Title: Rattus norvegicus RNA-binding protein with multiple splicing (Rbpms)

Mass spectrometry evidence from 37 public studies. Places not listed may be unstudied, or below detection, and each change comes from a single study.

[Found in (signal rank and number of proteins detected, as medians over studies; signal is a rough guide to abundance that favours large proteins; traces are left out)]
* PC12 cells [#590 of 3900 (1 study)]
* primitive heart tube [#820 of 7100 (1 study)]
* atrial cardiomyocytes [#740 of 4400 (1 study)]
* heart primordium [#1500 of 7200 (1 study)]
* left atrium [#1300 of 5600 (1 study)]
* right atrium [#1400 of 5700 (1 study)]
* glomerulus [#1600 of 6200 (1 study)]
* cardiomyocytes [#1300 of 4200 (2 studies, 1100 to 1600)]
* lung [#1800 of 7600 (2 studies, 1400 to 2200)]
* kidney tubules [#1600 of 5900 (1 study)]
* heart [#1500 of 4400 (7 studies, 770 to 3900)]
* left ventricle [#1700 of 5400 (1 study)]
* primary hepatocytes [#1100 of 2200 (1 study)]
* submandibular gland [#1600 of 4700 (1 study)]
* kidney [#1900 of 6200 (4 studies, 1600 to 2900)]
* right ventricle [#1800 of 5300 (1 study)]
* INS-1 cells [#1700 of 4600 (1 study)]
* heart left ventricle [#1500 of 3300 (4 studies, 1100 to 2200)]
* cardiac fibroblasts [#1600 of 2800 (1 study)]
* ovary [#1500 of 2400 (1 study)]
* INS-1E cells [#2700 of 6300 (2 studies, 1400 to 4000)]
* NR8383 cells [#3000 of 6000 (1 study)]
* liver [#2600 of 4100 (5 studies, 1900 to 3000)]
* neurointermediate lobe of pituitary [#4300 of 7000 (1 study)]

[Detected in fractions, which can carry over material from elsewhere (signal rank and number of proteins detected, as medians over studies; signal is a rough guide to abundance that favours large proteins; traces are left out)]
* liver, microsomes [#1300 of 5400 (1 study)]

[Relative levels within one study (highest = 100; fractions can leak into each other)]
* lung 100, kidney 85, testis 16
* microvascular fragment spheroids 100, angiotumoroids 46, tumor cell spheroids 14
* fractions of INS-1E cells: cytoplasm 100, nucleus 69, whole 59, membranes 27

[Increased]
* angiotumoroid (tumor cells plus microvascular fragments) vs tumor cell spheroid, in angiotumoroids of primary rat breast tumor cells co-cultured with adipose-derived microvascular fragments in low-attachment culture vs spheroids of primary rat breast tumor cells grown in low-attachment culture: 3.2-fold (n=4)

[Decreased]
* angiotumoroid (tumor cells plus microvascular fragments) vs microvascular fragment spheroid, in angiotumoroids of primary rat breast tumor cells co-cultured with adipose-derived microvascular fragments in low-attachment culture vs spheroids of rat adipose-derived microvascular fragments grown in low-attachment culture: 2.2-fold (n=4)
* Tbx18 transduction vs GFP transduction, in neonatal rat ventricular myocytes in culture: 1.5-fold (n=5)

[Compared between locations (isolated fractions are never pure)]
* cardiac fibroblasts vs cardiomyocytes, in Rattus norvegicus: 2-fold lower (n=3)
* membrane fraction vs total lysate, in Rattus norvegicus INS-1E cells: 2.7-fold lower (n=3)
* testis vs kidney, in Rattus norvegicus: 5.1-fold lower (n=4)